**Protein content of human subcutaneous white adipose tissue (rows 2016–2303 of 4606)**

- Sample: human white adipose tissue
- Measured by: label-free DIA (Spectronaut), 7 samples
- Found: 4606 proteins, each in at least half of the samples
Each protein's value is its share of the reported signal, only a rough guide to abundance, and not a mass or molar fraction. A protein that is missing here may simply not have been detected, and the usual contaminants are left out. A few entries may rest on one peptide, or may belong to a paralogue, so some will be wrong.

| rank | symbol | protein id | amount (ppm) |
| --- | --- | --- | --- |
| 2016 | HDAC6 | Q9UBN7 | 40 |
| 2017 | BPNT2 | Q9NX62 | 40 |
| 2018 | TJP1 | Q07157 | 40 |
| 2019 | IFITM3 | Q01628 | 40 |
| 2020 | AFDN | P55196 | 40 |
| 2021 | DPM3 | Q9P2X0 | 40 |
| 2022 | CHMP4B | Q9H444 | 40 |
| 2023 | SF3A3 | Q12874 | 40 |
| 2024 | EIF6 | P56537 | 40 |
| 2025 | TMEM245 | Q9H330 | 40 |
| 2026 | CCN5 | O76076 | 40 |
| 2027 | GP1BB | P13224 | 40 |
| 2028 | SRPRB | Q9Y5M8 | 40 |
| 2029 | EEA1 | Q15075 | 40 |
| 2030 | GABARAPL2 | P60520 | 40 |
| 2031 | CLMP | Q9H6B4 | 40 |
| 2032 | EIF4H | Q15056 | 40 |
| 2033 | DHRS4 | Q9BTZ2 | 40 |
| 2034 | BCL2 | P10415 | 40 |
| 2035 | G6PC3 | Q9BUM1 | 40 |
| 2036 | MAP1S | Q66K74 | 40 |
| 2037 | HMOX2 | P30519 | 40 |
| 2038 | LZIC | Q8WZA0 | 40 |
| 2039 | SUN1 | O94901 | 40 |
| 2040 | HPRT1 | P00492 | 40 |
| 2041 | IGHV3-23/IGHV3-30/IGHV3-30-5 | P01764 | 40 |
| 2042 | SIPA1 | Q96FS4 | 40 |
| 2043 | MXRA8 | Q9BRK3 | 40 |
| 2044 | PDHX | O00330 | 40 |
| 2045 | ELOC | Q15369 | 40 |
| 2046 | BABAM2 | Q9NXR7 | 40 |
| 2047 | MPST | P25325 | 40 |
| 2048 | ENSG00000284292 | A0A1W2PNV4 | 40 |
| 2049 | PTPN23 | Q9H3S7 | 40 |
| 2050 | MYC | P01106 | 40 |
| 2051 | RRAGA | Q7L523 | 40 |
| 2052 | DHRS11 | Q6UWP2 | 39 |
| 2053 | PGAM5 | Q96HS1 | 39 |
| 2054 | STK39 | Q9UEW8 | 39 |
| 2055 | MYO1D | O94832 | 39 |
| 2056 | IMPDH1 | P20839 | 39 |
| 2057 | ACOT9 | Q9Y305 | 39 |
| 2058 | TUBGCP2 | Q9BSJ2 | 39 |
| 2059 | HBS1L | Q9Y450 | 39 |
| 2060 | GNG12 | Q9UBI6 | 39 |
| 2061 | CLIC5 | Q9NZA1 | 39 |
| 2062 | AP1M1 | Q9BXS5 | 39 |
| 2063 | EMC8 | O43402 | 39 |
| 2064 | ENAH | Q8N8S7 | 39 |
| 2065 | IBA57 | Q5T440 | 39 |
| 2066 | FXN | Q16595 | 39 |
| 2067 | SFT2D2 | O95562 | 39 |
| 2068 | USP7 | Q93009 | 39 |
| 2069 | ACSM5 | Q6NUN0 | 39 |
| 2070 | MAP7D1 | Q3KQU3 | 39 |
| 2071 | CYBC1 | Q9BQA9 | 39 |
| 2072 | SNX18 | Q96RF0 | 39 |
| 2073 | MTDH | Q86UE4 | 39 |
| 2074 | MYO6 | Q9UM54 | 39 |
| 2075 | HDHD3 | Q9BSH5 | 39 |
| 2076 | UBR4 | Q5T4S7 | 39 |
| 2077 | CADM1 | Q9BY67 | 39 |
| 2078 | NUCB1 | Q02818 | 39 |
| 2079 | LSP1 | P33241 | 39 |
| 2080 | RAB23 | Q9ULC3 | 39 |
| 2081 | WBP2 | Q969T9 | 39 |
| 2082 | PRMT1 | Q99873 | 39 |
| 2083 | NOP56 | O00567 | 39 |
| 2084 | RGS19 | P49795 | 39 |
| 2085 | ENSG00000262660 | B4DLN1 | 39 |
| 2086 | WIPI2 | Q9Y4P8 | 39 |
| 2087 | DNAJA2 | O60884 | 39 |
| 2088 | CCAR2 | Q8N163 | 39 |
| 2089 | PTPN6 | P29350 | 39 |
| 2090 | RCN2 | Q14257 | 39 |
| 2091 | CDC5L | Q99459 | 39 |
| 2092 | ITPK1 | Q13572 | 39 |
| 2093 | SNX12 | Q9UMY4 | 39 |
| 2094 | LDHD | Q86WU2 | 39 |
| 2095 | PLOD2 | O00469 | 39 |
| 2096 | PRPSAP1 | Q14558 | 38 |
| 2097 | ITFG1 | Q8TB96 | 38 |
| 2098 | RHD | Q02161 | 38 |
| 2099 | CISD1 | Q9NZ45 | 38 |
| 2100 | C1S | P09871 | 38 |
| 2101 | COMMD10 | Q9Y6G5 | 38 |
| 2102 | EFR3A | Q14156 | 38 |
| 2103 | VLDLR | P98155 | 38 |
| 2104 | DGAT1 | O75907 | 38 |
| 2105 | TATDN1 | Q6P1N9 | 38 |
| 2106 | UBA6 | A0AVT1 | 38 |
| 2107 | HAGH | Q16775 | 38 |
| 2108 | TPR | P12270 | 38 |
| 2109 | RPS17 | P08708 | 38 |
| 2110 | GRPEL1 | Q9HAV7 | 38 |
| 2111 | PPP3CB | P16298 | 38 |
| 2112 | CARM1 | Q86X55 | 38 |
| 2113 | RBX1 | P62877 | 38 |
| 2114 | EXOC1 | Q9NV70 | 38 |
| 2115 | MTX1 | Q13505 | 38 |
| 2116 | WASHC2C | Q9Y4E1 | 38 |
| 2117 | ARHGEF1 | Q92888 | 38 |
| 2118 | TMLHE | Q9NVH6 | 38 |
| 2119 | CORO7 | P57737 | 38 |
| 2120 | AP3M1 | Q9Y2T2 | 38 |
| 2121 | PDE3B | Q13370 | 38 |
| 2122 | NDUFB6 | O95139 | 38 |
| 2123 | CTSC | P53634 | 38 |
| 2124 | CAD | P27708 | 38 |
| 2125 | M6PR | P20645 | 38 |
| 2126 | BOLA2 | Q9H3K6 | 38 |
| 2127 | NAGA | P17050 | 38 |
| 2128 | MT-ATP6 | P00846 | 38 |
| 2129 | NHERF1 | O14745 | 38 |
| 2130 | TIMM13 | Q9Y5L4 | 38 |
| 2131 | NOTCH2 | Q04721 | 38 |
| 2132 | SNRNP200 | O75643 | 38 |
| 2133 | DNAJB6 | O75190 | 38 |
| 2134 | EIF2B3 | Q9NR50 | 37 |
| 2135 | RASA1 | P20936 | 37 |
| 2136 | ISCA2 | Q86U28 | 37 |
| 2137 | HMGN2 | P05204 | 37 |
| 2138 | NCSTN | Q92542 | 37 |
| 2139 | WDR44 | Q5JSH3 | 37 |
| 2140 | MT-ND5 | P03915 | 37 |
| 2141 | DHRS3 | O75911 | 37 |
| 2142 | HS1BP3 | Q53T59 | 37 |
| 2143 | RABGGTA | Q92696 | 37 |
| 2144 | NLRC3 | Q7RTR2 | 37 |
| 2145 | NBAS | A2RRP1 | 37 |
| 2146 | JTB | O76095 | 37 |
| 2147 | HSD17B13 | Q7Z5P4 | 37 |
| 2148 | SYNPO2 | Q9UMS6 | 37 |
| 2149 | SF3B6 | Q9Y3B4 | 37 |
| 2150 | NDUFS4 | O43181 | 37 |
| 2151 | SF3A2 | Q15428 | 37 |
| 2152 | WDR91 | A4D1P6 | 37 |
| 2153 | EFHD2 | Q96C19 | 37 |
| 2154 | G3BP1 | Q13283 | 37 |
| 2155 | ADPRS | Q9NX46 | 37 |
| 2156 | SEC16A | O15027 | 37 |
| 2157 | POLD1 | P28340 | 37 |
| 2158 | TMED2 | Q15363 | 37 |
| 2159 | RBMX | P38159 | 37 |
| 2160 | SERINC1 | Q9NRX5 | 37 |
| 2161 | RETREG3 | Q86VR2 | 37 |
| 2162 | RP2 | O75695 | 37 |
| 2163 | XPO7 | Q9UIA9 | 37 |
| 2164 | SEC62 | Q99442 | 37 |
| 2165 | EOGT | Q5NDL2 | 37 |
| 2166 | GCHFR | P30047 | 37 |
| 2167 | HCAR3 | P49019 | 37 |
| 2168 | EIF3L | Q9Y262 | 37 |
| 2169 | PIGK | Q92643 | 37 |
| 2170 | ITGA5 | P08648 | 37 |
| 2171 | CDC42BPA | Q5VT25 | 37 |
| 2172 | CHURC1-FNTB | B4DL54 | 37 |
| 2173 | MXRA7 | P84157 | 37 |
| 2174 | ANKRD44 | Q8N8A2 | 37 |
| 2175 | C1R | A0A3B3ISR2 | 37 |
| 2176 | TNS3 | Q68CZ2 | 37 |
| 2177 | DNAJC13 | O75165 | 37 |
| 2178 | HSPB8 | Q9UJY1 | 37 |
| 2179 | KPNA6 | O60684 | 36 |
| 2180 | DAD1 | P61803 | 36 |
| 2181 | EFTUD2 | Q15029 | 36 |
| 2182 | STX12 | Q86Y82 | 36 |
| 2183 | EIF4G2 | P78344 | 36 |
| 2184 | SYNPO | Q8N3V7 | 36 |
| 2185 | MACF1 | H3BQK9 | 36 |
| 2186 | TBC1D13 | Q9NVG8 | 36 |
| 2187 | LGALS12 | Q96DT0 | 36 |
| 2188 | PSMD10 | O75832 | 36 |
| 2189 | CMC2 | Q9NRP2 | 36 |
| 2190 | IDH3B | O43837 | 36 |
| 2191 | EPX | P11678 | 36 |
| 2192 | PTGER3 | P43115 | 36 |
| 2193 | THUMPD3 | Q9BV44 | 36 |
| 2194 | SAE1 | Q9UBE0 | 36 |
| 2195 | NCLN | Q969V3 | 36 |
| 2196 | ALG2 | Q9H553 | 36 |
| 2197 | AUH | Q13825 | 36 |
| 2198 | FGF2 | P09038 | 36 |
| 2199 | UFC1 | Q9Y3C8 | 36 |
| 2200 | COQ6 | Q9Y2Z9 | 36 |
| 2201 | RPS15 | P62841 | 36 |
| 2202 | COPS8 | Q99627 | 36 |
| 2203 | RPS23 | P62266 | 36 |
| 2204 | PPOX | P50336 | 36 |
| 2205 | YTHDC2 | Q9H6S0 | 36 |
| 2206 | NUMA1 | Q14980 | 36 |
| 2207 | GUSB | P08236 | 36 |
| 2208 | SLC2A4 | P14672 | 36 |
| 2209 | EIF3K | Q9UBQ5 | 36 |
| 2210 | HPCAL1 | P37235 | 36 |
| 2211 | IL16 | Q14005 | 36 |
| 2212 | MACROD1 | Q9BQ69 | 36 |
| 2213 | ACOX2 | Q99424 | 36 |
| 2214 | ERMP1 | Q7Z2K6 | 36 |
| 2215 | ARG1 | P05089 | 36 |
| 2216 | BROX | Q5VW32 | 36 |
| 2217 | TRIP10 | Q15642 | 35 |
| 2218 | HACL1 | Q9UJ83 | 35 |
| 2219 | BCAP29 | Q9UHQ4 | 35 |
| 2220 | SHMT2 | P34897 | 35 |
| 2221 | UCHL5 | Q9Y5K5 | 35 |
| 2222 | ZW10 | O43264 | 35 |
| 2223 | OSBP | P22059 | 35 |
| 2224 | DARS2 | Q6PI48 | 35 |
| 2225 | DCTN4 | Q9UJW0 | 35 |
| 2226 | DHRS7B | Q6IAN0 | 35 |
| 2227 | RAB3GAP2 | Q9H2M9 | 35 |
| 2228 | FCGRT | P55899 | 35 |
| 2229 | LANCL2 | Q9NS86 | 35 |
| 2230 | SEPTIN2 | Q15019 | 35 |
| 2231 | IGKV2D-24/IGKV2-24 | A0A075B6R9 | 35 |
| 2232 | CCZ1B/CCZ1 | P86790 | 35 |
| 2233 | EIF3D | O15371 | 35 |
| 2234 | AIDA | Q96BJ3 | 35 |
| 2235 | NDUFB7 | P17568 | 35 |
| 2236 | CAPNS2 | Q96L46 | 35 |
| 2237 | SIRPA | P78324 | 35 |
| 2238 | TACC2 | O95359 | 35 |
| 2239 | FAHD2A | Q96GK7 | 35 |
| 2240 | IMPDH2 | P12268 | 35 |
| 2241 | NOC4L | Q9BVI4 | 35 |
| 2242 | AZGP1 | P25311 | 35 |
| 2243 | PRG3 | Q9Y2Y8 | 35 |
| 2244 | RECQL | P46063 | 35 |
| 2245 | SF3B1 | O75533 | 35 |
| 2246 | TRAPPC5 | Q8IUR0 | 35 |
| 2247 | ILF2 | Q12905 | 35 |
| 2248 | RARRES2 | Q99969 | 35 |
| 2249 | MRI1 | Q9BV20 | 35 |
| 2250 | PDIA5 | Q14554 | 35 |
| 2251 | SERPINF1 | P36955 | 35 |
| 2252 | DAP | P51397 | 35 |
| 2253 | DGAT2 | Q96PD7 | 35 |
| 2254 | MASP1 | P48740 | 35 |
| 2255 | NME3 | Q13232 | 35 |
| 2256 | STX11 | O75558 | 35 |
| 2257 | PPIL3 | Q9H2H8 | 35 |
| 2258 | VPS45 | Q9NRW7 | 35 |
| 2259 | SCO1 | O75880 | 35 |
| 2260 | TUBAL3 | A6NHL2 | 35 |
| 2261 | AEBP1 | Q8IUX7 | 35 |
| 2262 | NUBPL | Q8TB37 | 35 |
| 2263 | SKIC2 | Q15477 | 35 |
| 2264 | GP1BA | P07359 | 34 |
| 2265 | SPARCL1 | Q14515 | 34 |
| 2266 | EIF3J | O75822 | 34 |
| 2267 | FLVCR1 | Q9Y5Y0 | 34 |
| 2268 | YIPF6 | Q96EC8 | 34 |
| 2269 | UMPS | P11172 | 34 |
| 2270 | RBM8A | Q9Y5S9 | 34 |
| 2271 | RNF185 | Q96GF1 | 34 |
| 2272 | RECQL5 | O94762 | 34 |
| 2273 | DYNLT3 | P51808 | 34 |
| 2274 | PITPNA | Q00169 | 34 |
| 2275 | PLAAT3 | P53816 | 34 |
| 2276 | ACIN1 | Q9UKV3 | 34 |
| 2277 | SCAMP4 | Q969E2 | 34 |
| 2278 | ELMO2 | Q96JJ3 | 34 |
| 2279 | NT5E | P21589 | 34 |
| 2280 | PLOD3 | O60568 | 34 |
| 2281 | PPIL1 | Q9Y3C6 | 34 |
| 2282 | AGPS | O00116 | 34 |
| 2283 | COMMD7 | Q86VX2 | 34 |
| 2284 | EML4 | Q9HC35 | 34 |
| 2285 | EZR | P15311 | 34 |
| 2286 | COPS6 | Q7L5N1 | 34 |
| 2287 | KIRREL1 | Q96J84 | 34 |
| 2288 | SYAP1 | Q96A49 | 34 |
| 2289 | ADAM10 | O14672 | 34 |
| 2290 | NUP93 | Q8N1F7 | 34 |
| 2291 | IGLV1-47 | P01700 | 34 |
| 2292 | WASL | O00401 | 34 |
| 2293 | MFSD10 | Q14728 | 34 |
| 2294 | TTN | Q8WZ42 | 34 |
| 2295 | SAMD9 | Q5K651 | 34 |
| 2296 | U2AF2 | P26368 | 34 |
| 2297 | EIF3E | P60228 | 34 |
| 2298 | HEXB | P07686 | 34 |
| 2299 | GSDME | O60443 | 34 |
| 2300 | MARCKS | P29966 | 34 |
| 2301 | CD46 | P15529 | 33 |
| 2302 | COX7A2L | O14548 | 33 |
| 2303 | CHID1 | Q9BWS9 | 33 |